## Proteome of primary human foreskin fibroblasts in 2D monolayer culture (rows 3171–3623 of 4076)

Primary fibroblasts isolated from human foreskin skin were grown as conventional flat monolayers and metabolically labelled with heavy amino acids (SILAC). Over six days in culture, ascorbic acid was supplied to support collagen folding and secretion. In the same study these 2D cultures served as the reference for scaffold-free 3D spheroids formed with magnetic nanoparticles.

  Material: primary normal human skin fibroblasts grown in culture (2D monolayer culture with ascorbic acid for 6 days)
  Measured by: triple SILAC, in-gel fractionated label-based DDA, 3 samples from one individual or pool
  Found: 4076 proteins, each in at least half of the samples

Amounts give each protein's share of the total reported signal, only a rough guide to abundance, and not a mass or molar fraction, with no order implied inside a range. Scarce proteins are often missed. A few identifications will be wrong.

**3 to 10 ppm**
Gene	Protein name
AAAS	Aladin
AATF	Protein AATF
ABCB10	ATP-binding cassette sub-family B member 10, mitochondrial
ABCD1	ATP-binding cassette sub-family D member 1
ABHD16A	Phosphatidylserine lipase ABHD16A
ABI2	Abl interactor 2
ACOX3	Peroxisomal acyl-coenzyme A oxidase 3
ADAMTSL4	ADAMTS-like protein 4
AFTPH	Aftiphilin
ALKBH5	RNA demethylase ALKBH5
ANKIB1	Ankyrin repeat and IBR domain-containing protein 1
ANKRD31	Ankyrin repeat domain-containing protein 31
ANKZF1	tRNA endonuclease ANKZF1
ANXA8	Annexin A8
AP5Z1	AP-5 complex subunit zeta-1
APAF1	Apoptotic protease-activating factor 1
APBB1IP	Amyloid beta A4 precursor protein-binding family B member 1-interacting protein
APOOL	MICOS complex subunit MIC27
ARAP3	Arf-GAP with Rho-GAP domain, ANK repeat and PH domain-containing protein 3
ARFGEF2	Brefeldin A-inhibited guanine nucleotide-exchange protein 2
ARFIP2	Arfaptin-2
ARHGAP12	Rho GTPase-activating protein 12
ARNT	Aryl hydrocarbon receptor nuclear translocator
ARPC3	Actin-related protein 2/3 complex subunit 3
ATF6B	Cyclic AMP-dependent transcription factor ATF-6 beta
ATG9A	Autophagy-related protein 9A
ATM	Serine-protein kinase ATM
ATP9A	Probable phospholipid-transporting ATPase IIA
AVEN	Cell death regulator Aven
BAG5	BAG family molecular chaperone regulator 5
BAIAP2	BAR/IMD domain-containing adapter protein 2
BCAS3	BCAS3 microtubule associated cell migration factor
BCKDHA	2-oxoisovalerate dehydrogenase subunit alpha, mitochondrial
BCL2L13	Bcl-2-like protein 13
BCS1L	Mitochondrial chaperone BCS1
BORCS6	BLOC-1-related complex subunit 6
BPNT2	Golgi-resident adenosine 3',5'-bisphosphate 3'-phosphatase
CALCOCO2	Calcium-binding and coiled-coil domain-containing protein 2
CAMK2G	Calcium/calmodulin-dependent protein kinase type II subunit gamma
CASKIN2	Caskin-2
CBLL1	E3 ubiquitin-protein ligase Hakai
CBX5	Chromobox protein homolog 5
CCDC51	Mitochondrial potassium channel
CCNT1	Cyclin-T1
CCS	Copper chaperone for superoxide dismutase
CDAN1	Codanin-1
CDC123	Translation initiation factor eIF2 assembly protein
CDC23	Cell division cycle protein 23 homolog
CDC40	Pre-mRNA-processing factor 17
CDH3	Cadherin-3
CENPB	Major centromere autoantigen B
CENPC	Centromere protein C
CHD1L	Chromodomain-helicase-DNA-binding protein 1-like
CHID1	Chitinase domain-containing protein 1
CHM	Rab proteins geranylgeranyltransferase component A 1
CIT	Citron Rho-interacting kinase
CLPP	ATP-dependent Clp protease proteolytic subunit, mitochondrial
CLPTM1L	Lipid scramblase CLPTM1L
CLU	Clusterin
CMSS1	Protein CMSS1
CNPY4	Protein canopy homolog 4
COG1	Conserved oligomeric Golgi complex subunit 1
COG6	Conserved oligomeric Golgi complex subunit 6
COPS7B	COP9 signalosome complex subunit 7b
COQ3	Ubiquinone biosynthesis O-methyltransferase, mitochondrial
CPAP	Centrosomal P4.1-associated protein
CPNE2	Copine-2
CPT2	Carnitine O-palmitoyltransferase 2, mitochondrial
CPVL	Probable serine carboxypeptidase CPVL
CREB1/ATF1	Cyclic AMP-responsive element-binding protein 1
CROT	Peroxisomal carnitine O-octanoyltransferase
CRTC1	CREB-regulated transcription coactivator 1
CTH	Cystathionine gamma-lyase
CTNNBL1	Beta-catenin-like protein 1
CYP20A1	Cytochrome P450 20A1
DAG1	Dystroglycan 1
DCAF13	DDB1- and CUL4-associated factor 13
DCK	Deoxycytidine kinase
DCTN6	Dynactin subunit 6
DCUN1D1	DCN1-like protein 1
DDR2	Discoidin domain-containing receptor 2
DDX10	Probable ATP-dependent RNA helicase DDX10
DDX20	Probable ATP-dependent RNA helicase DDX20
DDX60	Probable ATP-dependent RNA helicase DDX60
DES	Desmin
DHRS7B	Dehydrogenase/reductase SDR family member 7B
DIAPH3	Protein diaphanous homolog 3
DIS3L2	DIS3-like exonuclease 2
DMAP1	DNA methyltransferase 1-associated protein 1
DMXL2	DmX-like protein 2
DNAJB2	DnaJ homolog subfamily B member 2
DOCK11	Dedicator of cytokinesis protein 11
DOHH	Deoxyhypusine hydroxylase
EARS2	Nondiscriminating glutamyl-tRNA synthetase EARS2, mitochondrial
ECI1	Enoyl-CoA delta isomerase 1, mitochondrial
EIF3K	Eukaryotic translation initiation factor 3 subunit K
EIF6	Eukaryotic translation initiation factor 6
ELF1	ETS-related transcription factor Elf-1
EMG1	Ribosomal RNA small subunit methyltransferase NEP1
EPHB4	Ephrin type-B receptor 4
ERCC3	General transcription and DNA repair factor IIH helicase/translocase subunit XPB
ERCC6	DNA excision repair protein ERCC-6
ERI1	3'-5' exoribonuclease 1
ESF1	ESF1 homolog
EXD2	Exonuclease 3'-5' domain-containing protein 2
EXT2	Exostosin-2
FAM177A1	Protein FAM177A1
FAM3C	Protein FAM3C
FANCI	Fanconi anemia group I protein
FGF2	Fibroblast growth factor 2
FMNL2	Formin-like protein 2
FRG1	Protein FRG1
FUT8	Alpha-(1,6)-fucosyltransferase
GABPA	GA-binding protein alpha chain
GALK2	N-acetylgalactosamine kinase
GALNT3	Polypeptide N-acetylgalactosaminyltransferase 3
GALNT5	Polypeptide N-acetylgalactosaminyltransferase 5
GAS6	Growth arrest-specific protein 6
GFM2	Ribosome-releasing factor 2, mitochondrial
GK3/GK	Glycerol kinase 3
GNPAT	Dihydroxyacetone phosphate acyltransferase
GNPDA2	Glucosamine-6-phosphate deaminase 2
GOLPH3L	Golgi phosphoprotein 3-like
GPX8	Probable glutathione peroxidase 8
GRIPAP1	GRIP1-associated protein 1
GRPEL1	GrpE protein homolog 1, mitochondrial
GTF2B	Transcription initiation factor IIB
GTF2F2	General transcription factor IIF subunit 2
GTF3C4	General transcription factor 3C polypeptide 4
H2AZ2/H2AZ1	Histone H2A.V
HARS2	Histidine--tRNA ligase, mitochondrial
HDAC4	Histone deacetylase 4
HEATR5A	HEAT repeat-containing protein 5A
HGH1	Protein HGH1 homolog
HLA-G	HLA class I histocompatibility antigen, alpha chain G
HLTF	Helicase-like transcription factor
HMGN5	High mobility group nucleosome-binding domain-containing protein 5
HPS6	BLOC-2 complex member HPS6
HS2ST1	Heparan sulfate 2-O-sulfotransferase 1
HSF1	Heat shock factor protein 1
HSPA13	Heat shock 70 kDa protein 13
HSPA14	Heat shock 70 kDa protein 14
HTRA2	Serine protease HTRA2, mitochondrial
INPP1	Inositol polyphosphate 1-phosphatase
INTS2	Integrator complex subunit 2
IRF2BP1	Interferon regulatory factor 2-binding protein 1
ISY1	Pre-mRNA-splicing factor ISY1 homolog
ITGA4	Integrin alpha-4
ITGA7	Integrin alpha-7
ITGB3	Integrin beta-3
K7EQG2	Uncharacterized protein
KAT7	Histone acetyltransferase KAT7
KCMF1	E3 ubiquitin-protein ligase KCMF1
KDM2A	Lysine-specific demethylase 2A
KIAA0825	Uncharacterized protein KIAA0825
KIF14	Kinesin-like protein KIF14
KRT15	Keratin, type I cytoskeletal 15
LOX	Protein-lysine 6-oxidase
LPCAT2	Lysophosphatidylcholine acyltransferase 2
LPCAT3	Lysophospholipid acyltransferase 5
LTV1	Protein LTV1 homolog
LZTFL1	Leucine zipper transcription factor-like protein 1
M6PR	Cation-dependent mannose-6-phosphate receptor
MACO1	Macoilin
MAGED1	Melanoma-associated antigen D1
MANBA	Beta-mannosidase
MAP2K4	Dual specificity mitogen-activated protein kinase kinase 4
MAP7	Ensconsin
MBD2	Methyl-CpG-binding domain protein 2
MCAM	Cell surface glycoprotein MUC18
MED1	Mediator of RNA polymerase II transcription subunit 1
MED14	Mediator of RNA polymerase II transcription subunit 14
MED15	Mediator of RNA polymerase II transcription subunit 15
MED17	Mediator of RNA polymerase II transcription subunit 17
MEGF6	Multiple epidermal growth factor-like domains protein 6
MELK	Maternal embryonic leucine zipper kinase
MEN1	Menin
MFF	Mitochondrial fission factor
MGA	MAX gene-associated protein
MIA2	Melanoma inhibitory activity protein 2
MIB1	E3 ubiquitin-protein ligase MIB1
MICAL2	[F-actin]-monooxygenase MICAL2
MICAL3	[F-actin]-monooxygenase MICAL3
MINDY3	Ubiquitin carboxyl-terminal hydrolase MINDY-3
MISP	Mitotic interactor and substrate of PLK1
MLH1	DNA mismatch repair protein Mlh1
MOCS3	Adenylyltransferase and sulfurtransferase MOCS3
MORF4L1	Mortality factor 4-like protein 1
MPHOSPH8	M-phase phosphoprotein 8
MRPL1	Large ribosomal subunit protein uL1m
MRPL3	Large ribosomal subunit protein uL3m
MRPS30	Large ribosomal subunit protein mL65
MSTO1	Protein misato homolog 1
MT-CO2	Cytochrome c oxidase subunit 2
MTERF3	Transcription termination factor 3, mitochondrial
MTMR9	Myotubularin-related protein 9
MYO10	Unconventional myosin-X
NADSYN1	Glutamine-dependent NAD(+) synthetase
NAXD	ATP-dependent (S)-NAD(P)H-hydrate dehydratase
NDC1	Nucleoporin NDC1
NEDD8	Ubiquitin-like protein NEDD8
NELFA	Negative elongation factor A
NIF3L1	NIF3-like protein 1
NMRAL1	NmrA-like family domain-containing protein 1
NOP53	Ribosome biogenesis protein NOP53
NOTCH3	Neurogenic locus notch homolog protein 3
NPR2	Atrial natriuretic peptide receptor 2
NSMCE3	Non-structural maintenance of chromosomes element 3 homolog
NT5C3A	Cytosolic 5'-nucleotidase 3A
NTAN1	Protein N-terminal asparagine amidohydrolase
NUBP1	Cytosolic Fe-S cluster assembly factor NUBP1
NUDT21	Cleavage and polyadenylation specificity factor subunit 5
OAS1	2'-5'-oligoadenylate synthase 1
OSBPL10	Oxysterol-binding protein-related protein 10
OTUD6B	Deubiquitinase OTUD6B
PALS2	Protein PALS2
PARG	Poly(ADP-ribose) glycohydrolase
PDLIM2	PDZ and LIM domain protein 2
PDP1	[Pyruvate dehydrogenase [acetyl-transferring]]-phosphatase 1, mitochondrial
PEX3	Peroxisomal biogenesis factor 3
PEX5	Peroxisomal targeting signal 1 receptor
PFKFB2	6-phosphofructo-2-kinase/fructose-2,6-bisphosphatase 2
PHACTR4	Phosphatase and actin regulator 4
PHF6	PHD finger protein 6
PHYHD1	Phytanoyl-CoA dioxygenase domain-containing protein 1
PI4K2A	Phosphatidylinositol 4-kinase type 2-alpha
PIGU	GPI-anchor transamidase component PIGU
PIP4K2C	Phosphatidylinositol 5-phosphate 4-kinase type-2 gamma
PITPNM1	Membrane-associated phosphatidylinositol transfer protein 1
PLCD3	1-phosphatidylinositol 4,5-bisphosphate phosphodiesterase delta-3
PLEKHM2	Pleckstrin homology domain-containing family M member 2
PMM1	Phosphomannomutase 1
PNO1	RNA-binding protein PNO1
POLD3	DNA polymerase delta subunit 3
POLG	DNA polymerase subunit gamma-1
POLQ	DNA polymerase theta
POLRMT	DNA-directed RNA polymerase, mitochondrial
PON2	Serum paraoxonase/arylesterase 2
PPP2R5C	Serine/threonine-protein phosphatase 2A 56 kDa regulatory subunit gamma isoform
PPP3CB	Serine/threonine-protein phosphatase 2B catalytic subunit beta isoform
PRAG1	Inactive tyrosine-protein kinase PRAG1
PRKD2	Serine/threonine-protein kinase D2
PRPF40A	Pre-mRNA-processing factor 40 homolog A
PRUNE2	Protein prune homolog 2
PSAP	Prosaposin
PSME3IP1	PSME3-interacting protein
PTGFRN	Prostaglandin F2 receptor negative regulator
PVR	Poliovirus receptor
R3HDM1	R3H domain-containing protein 1
RABGGTB	Geranylgeranyl transferase type-2 subunit beta
RAI1	Retinoic acid-induced protein 1
RBBP5	Retinoblastoma-binding protein 5
RBFOX2/RBFOX1	RNA binding protein fox-1 homolog 2
RBM42	RNA-binding protein 42
RBPMS	RNA-binding protein with multiple splicing
RCC1L	RCC1-like G exchanging factor-like protein
RFT1	Man(5)GlcNAc(2)-PP-dolichol translocation protein RFT1
RGPD5/RGPD8	RANBP2-like and GRIP domain-containing protein 5/6
RILPL1	RILP-like protein 1
RING1	E3 ubiquitin-protein ligase RING1
RIOK1	Serine/threonine-protein kinase RIO1
RNF14	E3 ubiquitin-protein ligase RNF14
RPL7L1	Ribosomal protein uL30-like
RPP38	Ribonuclease P protein subunit p38
RPS12	Small ribosomal subunit protein eS12
RRP15	RRP15-like protein
RRP8	Ribosomal RNA-processing protein 8
RSF1	Remodeling and spacing factor 1
RTKN	Rhotekin
RTN3	Reticulon-3
RUNX1	Runt-related transcription factor 1
SAP30BP	SAP30-binding protein
SCAF8	SR-related and CTD-associated factor 8
SDAD1	Protein SDA1 homolog
SERPINE1	Plasminogen activator inhibitor 1
SESTD1	SEC14 domain and spectrin repeat-containing protein 1
SGPL1	Sphingosine-1-phosphate lyase 1
SH2D4A	SH2 domain-containing protein 4A
SH3D19	SH3 domain-containing protein 19
SHKBP1	SH3KBP1-binding protein 1
SIN3B	Paired amphipathic helix protein Sin3b
SIPA1L3	Signal-induced proliferation-associated 1-like protein 3
SIRT5	NAD-dependent protein deacylase sirtuin-5, mitochondrial
SMAD2	Mothers against decapentaplegic homolog 2
SMC5	Structural maintenance of chromosomes protein 5
SMC6	Structural maintenance of chromosomes protein 6
SMG6	Telomerase-binding protein EST1A
SMG7	Nonsense-mediated mRNA decay factor SMG7
SMN1	Survival motor neuron protein
SNX12	Sorting nexin-12
SNX33	Sorting nexin-33
SOS1	Son of sevenless homolog 1
SPAG7	Sperm-associated antigen 7
SPECC1	Cytospin-B
SPIN1	Spindlin-1
SRA1	Steroid receptor RNA activator 1
STAG1	Cohesin subunit SA-1
STK26	Serine/threonine-protein kinase 26
STON2	Stonin-2
SUB1	Activated RNA polymerase II transcriptional coactivator p15
SURF1	Surfeit locus protein 1
TACSTD2	Tumor-associated calcium signal transducer 2
TAF7	Transcription initiation factor TFIID subunit 7
TBC1D2B	TBC1 domain family member 2B
TBRG4	FAST kinase domain-containing protein 4
TCF20	Transcription factor 20
TDP1	Tyrosyl-DNA phosphodiesterase 1
TECPR2	Tectonin beta-propeller repeat-containing protein 2
TFIP11	Tuftelin-interacting protein 11
THOC3	THO complex subunit 3
THUMPD3	tRNA (guanine(6)-N(2))-methyltransferase THUMP3
THYN1	Thymocyte nuclear protein 1
TINAGL1	Tubulointerstitial nephritis antigen-like
TLE1/TLE4/TLE2	Transducin-like enhancer protein 1
TMEM192	Transmembrane protein 192
TMEM205	Transmembrane protein 205
TMEM209	Transmembrane protein 209
TMEM245	Transmembrane protein 245
TMEM41B	Transmembrane protein 41B
TNS4	Tensin-4
TOM1L2	TOM1-like protein 2
TP53BP2	Apoptosis-stimulating of p53 protein 2
TRADD	Tumor necrosis factor receptor type 1-associated DEATH domain protein
TRAF2	TNF receptor-associated factor 2
TRIM22	E3 ubiquitin-protein ligase TRIM22
TRIM24	Transcription intermediary factor 1-alpha
TRIM38	E3 ubiquitin-protein ligase TRIM38
TRIM40	E3 ubiquitin ligase TRIM40
TRMT5	tRNA (guanine(37)-N(1))-methyltransferase
TRUB1	Pseudouridylate synthase TRUB1
TSSC4	U5 small nuclear ribonucleoprotein TSSC4
TTC5	Tetratricopeptide repeat protein 5
TXNDC9	Thioredoxin domain-containing protein 9
TYMS	Thymidylate synthase
UBE2R2	Ubiquitin-conjugating enzyme E2 R2
UFSP2	Ufm1-specific protease 2
UQCRFS1/UQCRFS1P1	Cytochrome b-c1 complex subunit Rieske, mitochondrial
USP16	Ubiquitin carboxyl-terminal hydrolase 16
USP28	Ubiquitin carboxyl-terminal hydrolase 28
USP34	Ubiquitin carboxyl-terminal hydrolase 34
VARS2	Valine--tRNA ligase, mitochondrial
VAV2	Guanine nucleotide exchange factor VAV2
WAC	WW domain-containing adapter protein with coiled-coil
WDR62	WD repeat-containing protein 62
WDR7	WD repeat-containing protein 7
WDR70	WD repeat-containing protein 70
WDR81	WD repeat-containing protein 81
WIPI2	WD repeat domain phosphoinositide-interacting protein 2
WNT5B	Protein Wnt-5b
XDH	Xanthine dehydrogenase/oxidase
YTHDF1	YTH domain-containing family protein 1
ZC3HC1	Zinc finger C3HC-type protein 1
ZFC3H1	Zinc finger C3H1 domain-containing protein
ZHX3	Zinc fingers and homeoboxes protein 3
ZMIZ2	Zinc finger MIZ domain-containing protein 2
ZNF217	Zinc finger protein 217
ZNF318	Zinc finger protein 318

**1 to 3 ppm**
Gene name	Protein
AARS2	Alanine--tRNA ligase, mitochondrial
ACP2	Lysosomal acid phosphatase
ACTR5	Actin-related protein 5
ARF1/ARF3	ADP-ribosylation factor 1
ARIH2	E3 ubiquitin-protein ligase ARIH2
ATG5	Autophagy protein 5
AUP1	Lipid droplet-regulating VLDL assembly factor AUP1
BAZ1A	Bromodomain adjacent to zinc finger domain protein 1A
CDC42EP3	Cdc42 effector protein 3
CDCA2	Cell division cycle-associated protein 2
CDK7	Cyclin-dependent kinase 7
CHUK	Inhibitor of nuclear factor kappa-B kinase subunit alpha
CNPY3	Protein canopy homolog 3
CPSF4	Cleavage and polyadenylation specificity factor subunit 4
CTIF	CBP80/20-dependent translation initiation factor
CTSL	Procathepsin L
CXXC1	CXXC-type zinc finger protein 1
DCLK2	Serine/threonine-protein kinase DCLK2
DCXR	L-xylulose reductase
DHTKD1	2-oxoadipate dehydrogenase complex component E1
DIMT1	Dimethyladenosine transferase
DR1	Protein Dr1
EIF4E2	Eukaryotic translation initiation factor 4E type 2
ELL	RNA polymerase II elongation factor ELL
EMSY	BRCA2-interacting transcriptional repressor EMSY
FBXO30	F-box only protein 30
FNTA	Protein farnesyltransferase/geranylgeranyltransferase type-1 subunit alpha
GALNT7	N-acetylgalactosaminyltransferase 7
GCLC	Glutamate--cysteine ligase catalytic subunit
GLYR1	Cytokine-like nuclear factor N-PAC
GNL3L	Guanine nucleotide-binding protein-like 3-like protein
HERC1	Probable E3 ubiquitin-protein ligase HERC1
HPS3	BLOC-2 complex member HPS3
ICMT	Protein-S-isoprenylcysteine O-methyltransferase
IFRD1	Interferon-related developmental regulator 1
IFT122	Intraflagellar transport protein 122 homolog
INPP5A	Inositol polyphosphate-5-phosphatase A
INTS6	Integrator complex subunit 6
KANK1	KN motif and ankyrin repeat domain-containing protein 1
LGALS8	Galectin-8
LPAR1	Lysophosphatidic acid receptor 1
LPCAT1	Lysophosphatidylcholine acyltransferase 1
LPIN1	Phosphatidate phosphatase LPIN1
LRWD1	Leucine-rich repeat and WD repeat-containing protein 1
MAP3K4	Mitogen-activated protein kinase kinase kinase 4
MAPK9/MAPK8/MAPK10	Mitogen-activated protein kinase 9
MBD1	Methyl-CpG-binding domain protein 1
MCTS1	Malignant T-cell-amplified sequence 1
MID1	E3 ubiquitin-protein ligase Midline-1
MLF2	Myeloid leukemia factor 2
MRPS35	Small ribosomal subunit protein mS35
N4BP1	NEDD4-binding protein 1
NCDN	Neurochondrin
NCOA6	Nuclear receptor coactivator 6
NT5DC2	5'-nucleotidase domain-containing protein 2
NUBP2	Cytosolic Fe-S cluster assembly factor NUBP2
PAK4	Serine/threonine-protein kinase PAK 4
POLR1E	DNA-directed RNA polymerase I subunit RPA49
POLR1F	DNA-directed RNA polymerase I subunit RPA43
PPM1B	Protein phosphatase 1B
PPP2R1B	Serine/threonine-protein phosphatase 2A 65 kDa regulatory subunit A beta isoform
PTDSS1	Phosphatidylserine synthase 1
PYCR3	Pyrroline-5-carboxylate reductase 3
PYGM	Glycogen phosphorylase, muscle form
RAB12	Ras-related protein Rab-12
RANBP6	Ran-binding protein 6
RNASEH2B	Ribonuclease H2 subunit B
RNF25	E3 ubiquitin-protein ligase RNF25
RPP40	Ribonuclease P protein subunit p40
RPRD1A	Regulation of nuclear pre-mRNA domain-containing protein 1A
SELENOI	Ethanolaminephosphotransferase 1
SETDB1	Histone-lysine N-methyltransferase SETDB1
SHFL	Shiftless antiviral inhibitor of ribosomal frameshifting protein
SP1	Transcription factor Sp1
SQLE	Squalene monooxygenase
SSH1	Protein phosphatase Slingshot homolog 1
STC1	Stanniocalcin-1
STX17	Syntaxin-17
STXBP2	Syntaxin-binding protein 2
SYNE3	Nesprin-3
TDRD7	Tudor domain-containing protein 7
TIA1	Cytotoxic granule associated RNA binding protein TIA1
TMED8	Protein TMED8
TMTC3	Protein O-mannosyl-transferase TMTC3
TONSL	Tonsoku-like protein
TOR1A	Torsin-1A
TRMT2A	tRNA (uracil-5-)-methyltransferase homolog A
UAP1L1	UDP-N-acetylhexosamine pyrophosphorylase-like protein 1
UBASH3B	Ubiquitin-associated and SH3 domain-containing protein B
UBR3	E3 ubiquitin-protein ligase UBR3
UCK2	Uridine-cytidine kinase 2
VPS13A	Intermembrane lipid transfer protein VPS13A
WDR4	tRNA (guanine-N(7)-)-methyltransferase non-catalytic subunit WDR4
WDR75	WD repeat-containing protein 75
ZEB1	Zinc finger E-box-binding homeobox 1
ZNF512	Zinc finger protein 512